== CG8036, isoform B (CG8036), Drosophila melanogaster ==

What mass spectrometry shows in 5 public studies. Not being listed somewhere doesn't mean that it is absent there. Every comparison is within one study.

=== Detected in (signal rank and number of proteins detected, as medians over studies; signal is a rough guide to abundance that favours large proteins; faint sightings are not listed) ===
S2R+ cells	#79 of 4200 (1 study)
whole body	#78 of 3100 (1 study)
trachea	#120 of 700 (1 study)
midgut	#190 of 1400 (1 study)

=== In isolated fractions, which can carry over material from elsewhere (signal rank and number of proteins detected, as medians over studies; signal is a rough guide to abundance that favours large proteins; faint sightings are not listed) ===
embryo, nuclear matrix	#240 of 1300 (1 study)

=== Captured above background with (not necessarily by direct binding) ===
ER BirA*G3-ER vs cytosolic V5-TurboID labeling, in NeutrAvidin pull-downs of biotinylated proteins from fat body of Drosophila melanogaster larvae 6 h after wing imaginal disc ablation: 2.1× (n=3)
Golgi Mgat2-TurboID vs lacZ without TurboID, in NeutrAvidin pull-downs of biotinylated proteins from fat body of non-ablated Drosophila melanogaster larvae, sampled at the 0 h time point: 2.3× (n=3)